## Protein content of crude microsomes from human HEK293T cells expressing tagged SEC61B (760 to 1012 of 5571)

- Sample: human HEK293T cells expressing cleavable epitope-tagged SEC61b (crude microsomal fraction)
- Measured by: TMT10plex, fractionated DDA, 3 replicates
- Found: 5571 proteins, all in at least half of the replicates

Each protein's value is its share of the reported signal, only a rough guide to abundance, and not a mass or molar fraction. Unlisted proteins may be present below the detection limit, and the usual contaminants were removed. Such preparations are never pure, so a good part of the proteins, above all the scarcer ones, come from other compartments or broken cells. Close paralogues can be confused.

- IQGAP1 Ras GTPase-activating-like protein IQGAP1	0.022%, known location: cell membrane and nucleus
- TCOF1 Treacle protein	0.022%, known location: nucleus and nucleolus
- UTP18 U3 small nucleolar RNA-associated protein 18 homolog	0.022%, known location: nucleus and nucleolus
- MRTO4 mRNA turnover protein 4 homolog	0.022%, known location: nucleus and nucleolus
- DDX39A ATP-dependent RNA helicase DDX39A	0.022%, known location: nucleus and cytoplasm
- AIMP1 Aminoacyl tRNA synthase complex-interacting multifunctional protein 1	0.022%, known location: nucleus and cytoplasm
- MYH14 Myosin-14	0.022%
- PSMA4 Proteasome subunit alpha type-4	0.022%, known location: cytoplasm and nucleus
- FXR2 RNA-binding protein FXR2	0.022%, known location: cytoplasm and cytoplasmic ribonucleoprotein granule
- EIF3I Eukaryotic translation initiation factor 3 subunit I	0.022%, known location: cytoplasm
- HDLBP Vigilin	0.022%, known location: cytoplasm and nucleus
- LUC7L3 Luc7-like protein 3	0.022%, known location: nucleus
- MAGED2 Melanoma-associated antigen D2	0.022%
- CAP1 Adenylyl cyclase-associated protein 1	0.022%, known location: cell membrane
- PSMD14 26S proteasome non-ATPase regulatory subunit 14	0.022%
- PHB1 Prohibitin 1	0.022%, known location: mitochondrion and nucleus
- SCAMP3 Secretory carrier-associated membrane protein 3	0.022%, known location: membrane
- NPEPPS Puromycin-sensitive aminopeptidase	0.022%, known location: cytoplasm and cytosol
- CYB5B Cytochrome b5 type B	0.022%, known location: mitochondrion
- NUP205 Nuclear pore complex protein Nup205	0.022%, known location: nucleus and nuclear pore complex
- ATAD3B ATPase family AAA domain-containing protein 3B	0.021%, known location: mitochondrion
- ASPH Aspartyl/asparaginyl beta-hydroxylase	0.021%, known location: endoplasmic reticulum and sarcoplasmic reticulum membrane
- PCYOX1 Prenylcysteine oxidase 1	0.021%, known location: lysosome
- MYL12B Myosin regulatory light chain 12B	0.021%
- VARS1 Valine--tRNA ligase	0.021%
- TALDO1 Transaldolase	0.021%, known location: nucleus and cytoplasm
- SEC61beta_bait	0.021%
- PSMD12 26S proteasome non-ATPase regulatory subunit 12	0.021%
- UTP6 U3 small nucleolar RNA-associated protein 6 homolog	0.021%, known location: nucleus and nucleolus
- RACK1 Small ribosomal subunit protein RACK1	0.021%, known location: cell membrane and cytoplasm
- DCTN1 Dynactin subunit 1	0.021%, known location: cytoplasm and cytoskeleton
- AP1G1 AP-1 complex subunit gamma-1	0.021%, known location: Golgi and cytoplasmic vesicle
- HM13 Signal peptide peptidase	0.021%, known location: endoplasmic reticulum and membrane
- NCBP3 Nuclear cap-binding protein subunit 3	0.021%, known location: nucleus and cytoplasm
- M6PR Cation-dependent mannose-6-phosphate receptor	0.021%, known location: lysosome
- RTN3 Reticulon-3	0.021%, known location: endoplasmic reticulum and Golgi
- XAB2 Pre-mRNA-splicing factor SYF1	0.021%, known location: nucleus
- FKBP7 Peptidyl-prolyl cis-trans isomerase FKBP7	0.021%, known location: endoplasmic reticulum
- CUL4B Cullin-4B	0.021%, known location: cytoplasm and nucleus
- XRN2 5'-3' exoribonuclease 2	0.021%, known location: nucleus and nucleolus
- ZMAT2 Zinc finger matrin-type protein 2	0.021%, known location: nucleus
- DOCK7 Dedicator of cytokinesis protein 7	0.021%, known location: cell projection and axon
- MYO5A Unconventional myosin-Va	0.021%
- RTCB RNA-splicing ligase RtcB homolog	0.021%, known location: nucleus and cytoplasm
- PITPNB Phosphatidylinositol transfer protein beta isoform	0.021%, known location: Golgi and endoplasmic reticulum
- GCN1 Stalled ribosome sensor GCN1	0.021%, known location: cytoplasm
- SF3A3 Splicing factor 3A subunit 3	0.021%, known location: nucleus
- DPM1 Dolichol-phosphate mannosyltransferase subunit 1	0.021%, known location: endoplasmic reticulum
- ATIC Bifunctional purine biosynthesis protein ATIC	0.021%, known location: cytoplasm and cytosol
- TMED10 Transmembrane emp24 domain-containing protein 10	0.021%, known location: endoplasmic reticulum and Golgi
- ATL1 Atlastin-1	0.021%, known location: endoplasmic reticulum and Golgi
- SLC25A6 ADP/ATP translocase 3	0.021%, known location: mitochondrion and membrane
- PGAM1 Phosphoglycerate mutase 1	0.021%
- HADHA Trifunctional enzyme subunit alpha, mitochondrial	0.021%, known location: mitochondrion
- BPNT2 Golgi-resident adenosine 3',5'-bisphosphate 3'-phosphatase	0.021%, known location: Golgi
- VDAC2 Non-selective voltage-gated ion channel VDAC2	0.021%, known location: mitochondrion and membrane
- WDR43 WD repeat-containing protein 43	0.021%, known location: nucleus and nucleolus
- ADK Adenosine kinase	0.021%, known location: nucleus and cytoplasm
- STX18 Syntaxin-18	0.02%, known location: endoplasmic reticulum and Golgi
- P3H1 Prolyl 3-hydroxylase 1	0.02%, known location: endoplasmic reticulum and secreted
- SEC61A2 Protein transport protein Sec61 subunit alpha isoform 2	0.02%, known location: endoplasmic reticulum
- OSBPL8 Oxysterol-binding protein-related protein 8	0.02%, known location: endoplasmic reticulum and nucleus
- SMARCA4 SWI/SNF-related matrix-associated actin-dependent regulator of chromatin subfamily A member 4	0.02%, known location: nucleus
- CLTCL1 Clathrin heavy chain 2	0.02%, known location: cytoplasmic vesicle membrane and membrane
- RPL29 Large ribosomal subunit protein eL29	0.02%, known location: cytoplasm
- SPEN Msx2-interacting protein	0.02%, known location: nucleus
- FAU Ubiquitin-like FUBI-ribosomal protein eS30 fusion protein	0.02%, known location: cytoplasm and nucleus
- TMF1 TATA element modulatory factor	0.02%, known location: cytoplasm and nucleus
- ARF4 ADP-ribosylation factor 4	0.02%, known location: Golgi and membrane
- SEC23IP SEC23-interacting protein	0.02%, known location: cytoplasmic vesicle and copii-coated vesicle membrane
- CACYBP Calcyclin-binding protein	0.02%, known location: nucleus and cytoplasm
- PTPN11 Tyrosine-protein phosphatase non-receptor type 11	0.02%, known location: cytoplasm and nucleus
- GRWD1 Glutamate-rich WD repeat-containing protein 1	0.02%, known location: nucleus and nucleolus
- ERP29 Endoplasmic reticulum resident protein 29	0.02%, known location: endoplasmic reticulum and melanosome
- EIF3B Eukaryotic translation initiation factor 3 subunit B	0.02%, known location: cytoplasm and stress granule
- GDI2 Rab GDP dissociation inhibitor beta	0.02%, known location: cytoplasm and membrane
- SHMT2 Serine hydroxymethyltransferase, mitochondrial	0.02%, known location: mitochondrion and cytoplasm
- MTOR Serine/threonine-protein kinase mTOR	0.02%, known location: lysosome and endoplasmic reticulum
- CALM1 Calmodulin-1	0.02%, known location: cytoplasm and cytoskeleton
- L1RE1 LINE-1 retrotransposable element ORF1 protein	0.02%, known location: nucleus and nucleolus
- SAMD4B Protein Smaug homolog 2	0.02%, known location: cytoplasm and nucleus
- APMAP Adipocyte plasma membrane-associated protein	0.02%, known location: membrane
- HELZ Probable helicase with zinc finger domain	0.02%, known location: nucleus
- TMED5 Transmembrane emp24 domain-containing protein 5	0.02%, known location: endoplasmic reticulum and Golgi
- CSTF2T Cleavage stimulation factor subunit 2 tau variant	0.019%, known location: nucleus
- FKRP Ribitol 5-phosphate transferase FKRP	0.019%, known location: Golgi and secreted
- RAB5A Ras-related protein Rab-5A	0.019%, known location: cell membrane and early endosome membrane
- CHCHD3 MICOS complex subunit MIC19	0.019%, known location: mitochondrion and cytoplasm
- LPCAT1 Lysophosphatidylcholine acyltransferase 1	0.019%, known location: endoplasmic reticulum and Golgi
- PSMD7 26S proteasome non-ATPase regulatory subunit 7	0.019%
- FLOT2 Flotillin-2	0.019%, known location: cell membrane and membrane
- HSPH1 Heat shock protein 105 kDa	0.019%, known location: cytoplasm
- TEX10 Testis-expressed protein 10	0.019%, known location: nucleus and nucleoplasm
- MAGED1 Melanoma-associated antigen D1	0.019%, known location: cytoplasm and cell membrane
- WDR36 WD repeat-containing protein 36	0.019%, known location: nucleus and nucleolus
- SLC16A1 Monocarboxylate transporter 1	0.019%, known location: cell membrane and basolateral cell membrane
- G6PD Glucose-6-phosphate 1-dehydrogenase	0.019%, known location: cytoplasm and cytosol
- SLK STE20-like serine/threonine-protein kinase	0.019%, known location: cytoplasm
- LARP1B La-related protein 1B	0.019%
- SRPK2 SRSF protein kinase 2	0.019%, known location: cytoplasm and nucleus
- YTHDF2 YTH domain-containing family protein 2	0.019%, known location: cytoplasm and cytosol
- POP1 Ribonucleases P/MRP protein subunit POP1	0.019%, known location: nucleus and nucleolus
- SFN 14-3-3 protein sigma	0.019%, known location: cytoplasm and nucleus
- TPT1 Translationally-controlled tumor protein	0.019%, known location: cytoplasm
- CSTF2 Cleavage stimulation factor subunit 2	0.019%, known location: nucleus
- PRDX6 Peroxiredoxin-6	0.019%, known location: cytoplasm and lysosome
- HSD17B12 Very-long-chain 3-oxoacyl-CoA reductase	0.019%, known location: endoplasmic reticulum
- PELP1 Proline-, glutamic acid- and leucine-rich protein 1	0.019%, known location: nucleus and nucleolus
- GNAI3 Guanine nucleotide-binding protein G(i) subunit alpha-3	0.019%, known location: cytoplasm and cell membrane
- LARP4 La-related protein 4	0.019%, known location: cytoplasm and stress granule
- ANP32A Acidic leucine-rich nuclear phosphoprotein 32 family member A	0.019%, known location: nucleus and cytoplasm
- ATAD3A ATPase family AAA domain-containing protein 3A	0.019%, known location: mitochondrion
- MCM5 DNA replication licensing factor MCM5	0.019%, known location: nucleus and chromosome
- ARF3 ADP-ribosylation factor 3	0.019%, known location: Golgi and cytoplasm
- HARS1 Histidine--tRNA ligase, cytoplasmic	0.019%, known location: cytoplasm
- SEC23A Protein transport protein Sec23A	0.019%, known location: cytoplasmic vesicle and copii-coated vesicle membrane
- RPS27 Small ribosomal subunit protein eS27	0.018%, known location: cytoplasm and nucleus
- ABCE1 ATP-binding cassette sub-family E member 1	0.018%, known location: cytoplasm and mitochondrion
- NOL9 Polynucleotide 5'-hydroxyl-kinase NOL9	0.018%, known location: nucleus and nucleolus
- GALNT2 Polypeptide N-acetylgalactosaminyltransferase 2	0.018%, known location: Golgi and secreted
- RBM25 RNA-binding protein 25	0.018%, known location: nucleus and cytoplasm
- OFD1 Centriole and centriolar satellite protein OFD1	0.018%, known location: cytoplasm and cytoskeleton
- TOR1AIP1 Torsin-1A-interacting protein 1	0.018%, known location: nucleus
- VTI1A Vesicle transport through interaction with t-SNAREs homolog 1A	0.018%, known location: cytoplasmic vesicle and Golgi
- DNTTIP2 Deoxynucleotidyltransferase terminal-interacting protein 2	0.018%, known location: nucleus and nucleolus
- CDK2 Cyclin-dependent kinase 2	0.018%, known location: cytoplasm and cytoskeleton
- PPIG Peptidyl-prolyl cis-trans isomerase G	0.018%, known location: nucleus
- NIPBL Nipped-B-like protein	0.018%, known location: nucleus and chromosome
- CCAR1 Cell division cycle and apoptosis regulator protein 1	0.018%, known location: cytoplasm and perinuclear region
- KRR1 KRR1 small subunit processome component homolog	0.018%, known location: nucleus and nucleolus
- LTA4H Leukotriene A-4 hydrolase	0.018%, known location: cytoplasm
- PSMC5 26S proteasome regulatory subunit 8	0.018%, known location: cytoplasm and nucleus
- DLD Dihydrolipoyl dehydrogenase, mitochondrial	0.018%, known location: mitochondrion and nucleus
- SMARCA1 SWI/SNF-related matrix-associated actin-dependent regulator of chromatin subfamily A member 1	0.018%, known location: nucleus and chromosome
- CUL3 Cullin-3	0.018%, known location: nucleus and Golgi
- SIGMAR1 Sigma non-opioid intracellular receptor 1	0.018%, known location: nucleus and cytoplasmic vesicle
- SYNE2 Nesprin-2	0.018%, known location: nucleus and sarcoplasmic reticulum membrane
- ATP6V1C1 V-type proton ATPase subunit C 1	0.018%, known location: cytoplasmic vesicle and secretory vesicle
- YTHDF3 YTH domain-containing family protein 3	0.018%, known location: cytoplasm and cytosol
- RAB5C Ras-related protein Rab-5C	0.018%, known location: cell membrane and early endosome membrane
- ATP6V1B2 V-type proton ATPase subunit B, brain isoform	0.018%, known location: apical cell membrane and melanosome
- FKBP10 Peptidyl-prolyl cis-trans isomerase FKBP10	0.018%, known location: endoplasmic reticulum
- CEP78 Centrosomal protein of 78 kDa	0.018%, known location: cytoplasm and cytoskeleton
- SRRT Serrate RNA effector molecule homolog	0.018%, known location: nucleus and nucleoplasm
- LAMP1 Lysosome-associated membrane glycoprotein 1	0.018%, known location: lysosome and endosome membrane
- FKBP8 Peptidyl-prolyl cis-trans isomerase FKBP8	0.018%, known location: mitochondrion
- SEPTIN7 Septin-7	0.018%, known location: cytoplasm and chromosome
- CDK13 Cyclin-dependent kinase 13	0.018%, known location: nucleus
- ACTN1 Alpha-actinin-1	0.018%, known location: cytoplasm and cytoskeleton
- GNAI2 Guanine nucleotide-binding protein G(i) subunit alpha-2	0.018%, known location: cytoplasm and cytoskeleton
- FKBP1A Peptidyl-prolyl cis-trans isomerase FKBP1A	0.018%, known location: cytoplasm and cytosol
- WDR3 WD repeat-containing protein 3	0.017%, known location: nucleus and nucleolus
- LCLAT1 Lysocardiolipin acyltransferase 1	0.017%, known location: endoplasmic reticulum
- DHX8 ATP-dependent RNA helicase DHX8	0.017%, known location: nucleus
- PGM1 Phosphoglucomutase-1	0.017%, known location: cytoplasm
- MYO6 Unconventional myosin-VI	0.017%, known location: Golgi and nucleus
- STIM1 Stromal interaction molecule 1	0.017%, known location: cell membrane and endoplasmic reticulum
- LAMB1 Laminin subunit beta-1	0.017%, known location: secreted and extracellular space
- PARK7 Parkinson disease protein 7	0.017%, known location: cell membrane and cytoplasm
- BIRC6 Dual E2 ubiquitin-conjugating enzyme/E3 ubiquitin-protein ligase BIRC6	0.017%, known location: Golgi and endosome
- ATL2 Atlastin-2	0.017%, known location: endoplasmic reticulum
- ZFC3H1 Zinc finger C3H1 domain-containing protein	0.017%, known location: nucleus
- SNTB2 Beta-2-syntrophin	0.017%, known location: membrane and cytoplasmic vesicle
- MAP1B Microtubule-associated protein 1B	0.017%, known location: cytoplasm and cytoskeleton
- USP25 Ubiquitin carboxyl-terminal hydrolase 25	0.017%, known location: cytoplasm and nucleus
- RDH11 Retinol dehydrogenase 11	0.017%, known location: endoplasmic reticulum
- AUP1 Lipid droplet-regulating VLDL assembly factor AUP1	0.017%, known location: endoplasmic reticulum and lipid droplet
- CASC3 Protein CASC3	0.017%, known location: cytoplasm and perinuclear region
- MTHFD2 Bifunctional methylenetetrahydrofolate dehydrogenase/cyclohydrolase, mitochondrial	0.017%, known location: mitochondrion
- GTF3C1 General transcription factor 3C polypeptide 1	0.017%, known location: nucleus
- ATP6AP1 V-type proton ATPase subunit S1	0.017%, known location: endoplasmic reticulum and cytoplasmic vesicle
- DIS3 Exosome complex exonuclease RRP44	0.017%, known location: cytoplasm and nucleus
- USP9X Ubiquitin carboxyl-terminal hydrolase 9X	0.017%, known location: cytoplasm and cytosol
- PRMT1 Protein arginine N-methyltransferase 1	0.017%, known location: nucleus and nucleoplasm
- DAD1 Dolichyl-diphosphooligosaccharide--protein glycosyltransferase subunit DAD1	0.017%, known location: endoplasmic reticulum
- GARS1 Glycine--tRNA ligase	0.017%, known location: cytoplasm and cell projection
- PPP1CB Serine/threonine-protein phosphatase PP1-beta catalytic subunit	0.017%, known location: cytoplasm and nucleus
- WDR82 WD repeat-containing protein 82	0.017%, known location: nucleus and chromosome
- SRPK1 SRSF protein kinase 1	0.017%, known location: cytoplasm and nucleus
- ACTR3 Actin-related protein 3	0.017%, known location: cytoplasm and cytoskeleton
- HADHB Trifunctional enzyme subunit beta, mitochondrial	0.017%, known location: mitochondrion and endoplasmic reticulum
- KIF11 Kinesin-like protein KIF11	0.017%, known location: cytoplasm and cytoskeleton
- SMARCC1 SWI/SNF complex subunit SMARCC1	0.017%, known location: nucleus and cytoplasm
- NCAPG Condensin complex subunit 3	0.017%, known location: nucleus and cytoplasm
- MESD LRP chaperone MESD	0.017%, known location: endoplasmic reticulum
- GTF2I General transcription factor II-I	0.017%, known location: cytoplasm and nucleus
- DDX20 Probable ATP-dependent RNA helicase DDX20	0.017%, known location: cytoplasm and nucleus
- TMED9 Transmembrane emp24 domain-containing protein 9	0.017%, known location: endoplasmic reticulum and Golgi
- CLEC16A Protein CLEC16A	0.017%, known location: endosome membrane and lysosome
- RIF1 Telomere-associated protein RIF1	0.017%, known location: nucleus and chromosome
- EDC3 Enhancer of mRNA-decapping protein 3	0.017%, known location: cytoplasm and p-body
- GLO1 Lactoylglutathione lyase	0.017%
- NOP16 Nucleolar protein 16	0.017%, known location: nucleus and nucleolus
- FYCO1 FYVE and coiled-coil domain-containing protein 1	0.017%, known location: cytoplasmic vesicle and autophagosome
- CWC22 Pre-mRNA-splicing factor CWC22 homolog	0.017%, known location: nucleus
- SCARB2 Lysosome membrane protein 2	0.016%, known location: lysosome
- FARSB Phenylalanine--tRNA ligase beta subunit	0.016%, known location: cytoplasm
- MAD2L1 Mitotic spindle assembly checkpoint protein MAD2A	0.016%, known location: nucleus and chromosome
- RTN1 Reticulon-1	0.016%, known location: endoplasmic reticulum and Golgi
- SCFD1 Sec1 family domain-containing protein 1	0.016%, known location: cytoplasm and endoplasmic reticulum
- ITSN2 Intersectin-2	0.016%, known location: cytoplasm
- YES1 Tyrosine-protein kinase Yes	0.016%, known location: cell membrane and cytoplasm
- PUM2 Pumilio homolog 2	0.016%, known location: cytoplasm and cytoplasmic granule
- SLC25A4 ADP/ATP translocase 1	0.016%, known location: mitochondrion and membrane
- SF3B4 Splicing factor 3B subunit 4	0.016%, known location: nucleus
- NENF Neudesin	0.016%, known location: secreted and extracellular space
- SNX6 Sorting nexin-6	0.016%, known location: early endosome and early endosome membrane
- SCD Stearoyl-CoA desaturase	0.016%, known location: endoplasmic reticulum
- MACF1 Microtubule-actin cross-linking factor 1, isoforms 1/2/3/4/5	0.016%, known location: cytoplasm and cytoskeleton
- DDX47 Probable ATP-dependent RNA helicase DDX47	0.016%, known location: nucleus and nucleolus
- CPNE3 Copine-3	0.016%, known location: nucleus and cytoplasm
- TNPO2 Transportin-2	0.016%, known location: cytoplasm and nucleus
- OSBP Oxysterol-binding protein 1	0.016%, known location: cytoplasm and cytosol
- CHP1 Calcineurin B homologous protein 1	0.016%, known location: nucleus and cytoplasm
- CAPZA2 F-actin-capping protein subunit alpha-2	0.016%
- GSPT1 Eukaryotic peptide chain release factor GTP-binding subunit ERF3A	0.016%
- COPG2 Coatomer subunit gamma-2	0.016%, known location: cytoplasm and cytosol
- ATP2C1 Calcium-transporting ATPase type 2C member 1	0.016%, known location: Golgi
- PTPN1 Tyrosine-protein phosphatase non-receptor type 1	0.016%, known location: endoplasmic reticulum
- PSMA2 Proteasome subunit alpha type-2	0.016%, known location: cytoplasm and nucleus
- CCT6B T-complex protein 1 subunit zeta-2	0.016%, known location: cytoplasm
- GALNT7 N-acetylgalactosaminyltransferase 7	0.016%, known location: Golgi
- ASNS Asparagine synthetase [glutamine-hydrolyzing]	0.016%
- ZMPSTE24 CAAX prenyl protease 1 homolog	0.016%, known location: endoplasmic reticulum and nucleus
- FAM114A2 Protein FAM114A2	0.016%
- GNL3L Guanine nucleotide-binding protein-like 3-like protein	0.016%, known location: nucleus and nucleolus
- PABPC1L Polyadenylate-binding protein 1-like	0.016%, known location: cytoplasm
- KIF7 Kinesin-like protein KIF7	0.016%, known location: cell projection and cilium
- RAB5B Ras-related protein Rab-5B	0.016%, known location: cell membrane and early endosome membrane
- EIF2AK2 Interferon-induced, double-stranded RNA-activated protein kinase	0.016%, known location: cytoplasm and nucleus
- ATP2B1 Plasma membrane calcium-transporting ATPase 1	0.016%, known location: cell membrane and basolateral cell membrane
- BZW1 eIF5-mimic protein 2	0.016%
- BMS1 Ribosome biogenesis protein BMS1 homolog	0.016%, known location: nucleus and nucleolus
- HCFC1 Host cell factor 1	0.016%, known location: cytoplasm and nucleus
- SDAD1 Protein SDA1 homolog	0.016%, known location: nucleus and nucleolus
- EMG1 Ribosomal RNA small subunit methyltransferase NEP1	0.016%, known location: nucleus and nucleolus
- CHID1 Chitinase domain-containing protein 1	0.016%, known location: secreted and lysosome
- EIF4B Eukaryotic translation initiation factor 4B	0.016%
- LMNA Prelamin-A/C	0.016%, known location: nucleus and nucleoplasm
- LTV1 Protein LTV1 homolog	0.016%, known location: cytoplasm
- GFPT1 Glutamine--fructose-6-phosphate aminotransferase [isomerizing] 1	0.016%
- PAK1IP1 p21-activated protein kinase-interacting protein 1	0.016%, known location: nucleus and nucleolus
- LRP1 Prolow-density lipoprotein receptor-related protein 1	0.016%, known location: cell membrane and membrane
- PUF60 Poly(U)-binding-splicing factor PUF60	0.016%, known location: nucleus
- COPB1 Coatomer subunit beta	0.016%, known location: cytoplasm and Golgi
- AFG2A ATPase family gene 2 protein homolog A	0.015%, known location: cytoplasm and mitochondrion
- VDAC3 Non-selective voltage-gated ion channel VDAC3	0.015%, known location: mitochondrion and membrane
- STX8 Syntaxin-8	0.015%, known location: membrane
- FYN Tyrosine-protein kinase Fyn	0.015%, known location: cytoplasm and nucleus
- PEX14 Peroxisomal membrane protein PEX14	0.015%, known location: peroxisome
- ANKLE2 Ankyrin repeat and LEM domain-containing protein 2	0.015%, known location: endoplasmic reticulum
- RPS20 Small ribosomal subunit protein uS10	0.015%, known location: cytoplasm
- CAPZA1 F-actin-capping protein subunit alpha-1	0.015%, known location: cytoplasm and cytoskeleton